Proteome of cultured human cells treated with Torin plus the CK2 inhibitor SGC-CK2-1, compared with Torin alone

Cultured human cells from an experiment on ER-phagy, the selective autophagy of the endoplasmic reticulum mediated by the FAM134B receptor, were treated with the mTOR inhibitor Torin to switch on autophagy. One group also received SGC-CK2-1, a selective inhibitor of casein kinase 2 (CK2), a kinase acting downstream of mTOR that the study links to FAM134 ubiquitination and clustering. Whole-cell proteomes of the two groups were compared.

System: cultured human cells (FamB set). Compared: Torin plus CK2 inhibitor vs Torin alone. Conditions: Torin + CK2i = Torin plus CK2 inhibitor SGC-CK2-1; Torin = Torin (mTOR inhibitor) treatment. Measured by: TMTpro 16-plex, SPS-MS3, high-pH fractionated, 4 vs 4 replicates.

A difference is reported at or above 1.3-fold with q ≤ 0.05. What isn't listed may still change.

Of 8117 proteins compared, 52 were higher and 75 lower in “Torin + CK2i” than in “Torin”.

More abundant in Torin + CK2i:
Beta-citrylglutamate synthase B (RIMKLB): 2.6-fold; Serine/threonine-protein kinase LMTK2 (LMTK2): 2.2-fold; Terminal nucleotidyltransferase 4A (TENT4A): 2-fold; Phosphatidate phosphatase LPIN1 (LPIN1): 2-fold; Phosphatidate phosphatase LPIN2 (LPIN2): 1.9-fold; Nuclear ubiquitous casein and cyclin-dependent kinase substrate 1 (NUCKS1): 1.9-fold; Class E basic helix-loop-helix protein 40 (BHLHE40): 1.9-fold; Microtubule-associated serine/threonine-protein kinase 4 (MAST4): 1.9-fold; Cyclic AMP-dependent transcription factor ATF-3 (ATF3): 1.8-fold; Krueppel-like factor 13 (KLF13): 1.8-fold; Zinc finger BED domain-containing protein 6 (ZBED6): 1.7-fold; Wee1-like protein kinase (WEE1): 1.7-fold; Early growth response protein 1 (EGR1): 1.7-fold; Inositol polyphosphate 5-phosphatase K (INPP5K): 1.6-fold; BPTF-associated chromatin complex component 1 (BACC1): 1.6-fold; Transforming growth factor-beta-induced protein ig-h3 (TGFBI): 1.6-fold; Long-chain fatty acid transport protein 6 (SLC27A6): 1.6-fold; Synaptotagmin-2 (SYT2): 1.6-fold; Collagen alpha-1(IV) chain (COL4A1): 1.6-fold; Tonsoku-like protein (TONSL): 1.5-fold; SH3 and PX domain-containing protein 2A (SH3PXD2A): 1.5-fold; Atrophin-1 (ATN1): 1.5-fold.
E3 ubiquitin-protein ligase UHRF1 (UHRF1): 1.5-fold; Serine protease FAM111B (FAM111B): 1.5-fold; Glycerol-3-phosphate acyltransferase 4 (GPAT4): 1.5-fold; Rho-related GTP-binding protein RhoB (RHOB): 1.5-fold; Zinc finger protein ZXDC (ZXDC): 1.5-fold; ATPase family AAA domain-containing protein 2 (ATAD2): 1.5-fold; CCN family member 2 (CCN2): 1.4-fold; 3'-5' exoribonuclease HELZ2 (HELZ2): 1.4-fold; Vacuolar protein sorting-associated protein 4A (VPS4A): 1.4-fold; Protein Jade-1 (JADE1): 1.4-fold; Cyclin-dependent kinase 17 (CDK17): 1.4-fold; Epidermal growth factor receptor kinase substrate 8 (EPS8): 1.4-fold; LINE-1 retrotransposable element ORF1 protein (L1RE1): 1.4-fold; Centriolar coiled-coil protein of 110 kDa (CCP110): 1.4-fold; Inactive ubiquitin thioesterase OTULINL (OTULINL): 1.4-fold; Translation initiation factor eIF2 assembly protein (CDC123): 1.4-fold; Patatin-like phospholipase domain-containing protein 6 (PNPLA6): 1.4-fold; Polyprenal reductase (SRD5A3): 1.4-fold; Protein phosphatase 1 regulatory subunit 7 (PPP1R7): 1.3-fold; Amphoterin-induced protein 2 (AMIGO2): 1.3-fold; Laminin subunit beta-1 (LAMB1): 1.3-fold; Rab-like protein 6 (RABL6): 1.3-fold.
Ubiquitin-associated and SH3 domain-containing protein B (UBASH3B): 1.3-fold; Structure-specific endonuclease subunit SLX4 (SLX4): 1.3-fold; Phosphoenolpyruvate carboxykinase [GTP], mitochondrial (PCK2): 1.3-fold; Thioredoxin-related transmembrane protein 1 (TMX1): 1.3-fold; Actin filament-associated protein 1 (AFAP1): 1.3-fold; TBC1 domain family member 2B (TBC1D2B): 1.3-fold; Casein kinase II subunit alpha (CSNK2A1): 1.3-fold; Transcription factor AP-4 (TFAP4): 1.3-fold.

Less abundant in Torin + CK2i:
Neurobeachin (NBEA): 5-fold; Cyclin-dependent kinase inhibitor 1 (CDKN1A): 2.9-fold; Zinc finger protein 14 homolog (ZFP14): 2.8-fold; Bromodomain and WD repeat-containing protein 1 (BRWD1): 2.8-fold; Hyaluronan and proteoglycan link protein 1 (HAPLN1): 2.4-fold; Ectoderm-neural cortex protein 1 (ENC1): 2.3-fold; SEC14-like protein 1 (SEC14L1): 2.3-fold; Squalene synthase (FDFT1): 2.2-fold; Integrin beta-8 (ITGB8): 2-fold; Chaperone Ric-8B (RIC8B): 2-fold; Stearoyl-CoA desaturase (SCD): 1.9-fold; Laminin subunit alpha-5 (LAMA5): 1.9-fold; Vasorin (VASN): 1.9-fold; Formin-like protein 2 (FMNL2): 1.8-fold.
Bromodomain and WD repeat-containing protein 3 (BRWD3): 1.8-fold; Fatty acyl-CoA reductase 1 (FAR1): 1.8-fold; Basement membrane-specific heparan sulfate proteoglycan core protein (HSPG2): 1.7-fold; CD320 antigen (CD320): 1.7-fold; Rho GTPase-activating protein 28 (ARHGAP28): 1.7-fold; Sequestosome-1 (SQSTM1): 1.7-fold; CCN family member 3 (CCN3): 1.7-fold; Ras and Rab interactor 1 (RIN1): 1.7-fold; Caveolae-associated protein 1 (CAVIN1): 1.7-fold; EGF-like repeat and discoidin I-like domain-containing protein 3 (EDIL3): 1.6-fold; Zinc finger protein 608 (ZNF608): 1.6-fold; Cingulin (CGN): 1.6-fold; Tumor necrosis factor ligand superfamily member 9 (TNFSF9): 1.6-fold; Scavenger receptor cysteine-rich domain-containing group B protein (SSC4D): 1.6-fold.
Alkaline phosphatase, placental type (ALPP): 1.6-fold; Ubiquitin-conjugating enzyme E2 R1 (CDC34): 1.5-fold; Neurosecretory protein VGF (VGF): 1.5-fold; Caveolae-associated protein 2 (CAVIN2): 1.5-fold; LIM domain-containing protein ajuba (AJUBA): 1.5-fold; Nidogen-1 (NID1): 1.5-fold; Thiol S-methyltransferase TMT1A (TMT1A): 1.5-fold; EH domain-containing protein 2 (EHD2): 1.5-fold; Lysine-specific demethylase 5B (KDM5B): 1.5-fold; Cyclic GMP-AMP synthase (CGAS): 1.5-fold; SPARC (SPARC): 1.5-fold; Transmembrane ascorbate-dependent reductase CYB561 (CYB561): 1.5-fold; Interleukin-32 (IL32): 1.5-fold; AN1-type zinc finger protein 6 (ZFAND6): 1.5-fold.
G2/mitotic-specific cyclin-B1 (CCNB1): 1.5-fold; Chloride intracellular channel protein 3 (CLIC3): 1.5-fold; Cell division cycle protein 20 homolog (CDC20): 1.4-fold; Plakophilin-2 (PKP2): 1.4-fold; Caveolin-1 (CAV1): 1.4-fold; Major vault protein (MVP): 1.4-fold; RNA-binding motif, single-stranded-interacting protein 3 (RBMS3): 1.4-fold; Aldehyde dehydrogenase family 3 member B1 (ALDH3B1): 1.4-fold; Protein PALS1 (PALS1): 1.4-fold; Kelch-like protein 22 (KLHL22): 1.4-fold; Epidermal growth factor-like protein 7 (EGFL7): 1.4-fold; Rho-related GTP-binding protein RhoE (RND3): 1.4-fold; Tyrosine-protein phosphatase non-receptor type 14 (PTPN14): 1.4-fold; Cdc42 effector protein 4 (CDC42EP4): 1.4-fold.
Laminin subunit beta-3 (LAMB3): 1.4-fold; Laminin subunit beta-2 (LAMB2): 1.4-fold; Serine/threonine-protein kinase PLK1 (PLK1): 1.4-fold; KN motif and ankyrin repeat domain-containing protein 2 (KANK2): 1.4-fold; Pre-B-cell leukemia transcription factor-interacting protein 1 (PBXIP1): 1.3-fold; Leucine zipper putative tumor suppressor 2 (LZTS2): 1.3-fold; NHS-like protein 3 (NHSL3): 1.3-fold; BAR/IMD domain-containing adapter protein 2 (BAIAP2): 1.3-fold; Tensin-3 (TNS3): 1.3-fold; Protein OS-9 (OS9): 1.3-fold; Palladin (PALLD): 1.3-fold; Ras GTPase-activating protein 4 (RASA4): 1.3-fold; Follistatin-related protein 1 (FSTL1): 1.3-fold; DnaJ homolog subfamily B member 5 (DNAJB5): 1.3-fold.
Armadillo repeat-containing X-linked protein 1 (ARMCX1): 1.3-fold; Small ribosomal subunit protein eS19 (RPS19): 1.3-fold; Collagen alpha-1(VI) chain (COL6A1): 1.3-fold; Agrin (AGRN): 1.3-fold; Serine/threonine-protein phosphatase 6 regulatory ankyrin repeat subunit C (ANKRD52): 1.3-fold.

Several lipid-synthesis enzymes fall with CK2 inhibition, including the sterol-pathway enzyme squalene synthase (FDFT1) and stearoyl-CoA desaturase (SCD), while the phosphatidate phosphatases LPIN1 and LPIN2 rise. Stress and immediate-early transcription factors such as ATF3 and EGR1 go up, and the CDK inhibitor p21 (CDKN1A) drops almost three-fold. CK2 phosphorylates hundreds of substrates, so not every change need relate to autophagy.